## Escherichia coli coaA, Pantothenate kinase

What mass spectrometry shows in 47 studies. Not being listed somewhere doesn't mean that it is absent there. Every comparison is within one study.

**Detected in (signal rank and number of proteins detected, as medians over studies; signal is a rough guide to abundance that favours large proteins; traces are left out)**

- cultured cells (Escherichia coli with Escherichia virus T7) — no. 780 of 2700 (1 study)
- biofilm — no. 920 of 2400 (1 study)
- cultured cells (Escherichia coli with Escherichia phage hildybeyeler) — no. 1000 of 2400 (1 study)
- cultured cells — no. 1000 of 2000 (41 studies, middle half 890 to 1200)

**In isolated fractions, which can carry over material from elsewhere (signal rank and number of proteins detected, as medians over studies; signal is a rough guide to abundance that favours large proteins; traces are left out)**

- cultured cells, protein aggregates — no. 590 of 2400 (1 study)

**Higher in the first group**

- 5x rnpA49 amplification vs rnpA49 parent, both at 30 C [Escherichia coli K-12 MG1655 cultures]: 1.5-fold (n=2)
- 5x rnpA49 amplification vs rnpA49 parent, both at 40 C [Escherichia coli K-12 MG1655 cultures]: 1.3-fold (n=2)
- evolved K4Me1 vs K4e parental strain, during mevalonate production [engineered formatotrophic Escherichia coli K4 strains carrying the mevalonate pathway plasmid]: 3.1-fold (n=4)

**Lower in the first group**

- editing-deficient IleRS vs wild-type IleRS, both with clpB deletion and norvaline added [Escherichia coli K-12 cells]: 1.5-fold (n=4)
- valine added vs no addition, editing-deficient IleRS with clpB deletion [Escherichia coli K-12 cells]: 1.5-fold (n=4)
- norvaline added vs no addition, editing-deficient IleRS with clpB deletion [Escherichia coli K-12 cells]: 1.8-fold (n=4)
- valine added vs no addition, editing-deficient IleRS [Escherichia coli K-12 cells]: 1.5-fold (n=4)
- norvaline added vs no addition, editing-deficient IleRS [Escherichia coli K-12 cells]: 1.9-fold (n=4)
- periplasmic hGH production (DsbA signal peptide) vs empty vector [Escherichia coli W3110 Δrha cells carrying a rhamnose-inducible expression vector, grown in LB]: 2.1-fold (n=3)
- periplasmic hGH production (Hbp signal peptide) vs empty vector [Escherichia coli W3110 Δrha cells carrying a rhamnose-inducible expression vector, grown in LB]: 2.5-fold (n=3)

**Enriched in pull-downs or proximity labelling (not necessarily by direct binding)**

- RpoB-SPA pull-down vs untagged K12 mock pull-down [anti-FLAG pull-downs from Escherichia coli K12 lysate with TEV elution]: quantified only in RpoB bait (n=3, technical repeats)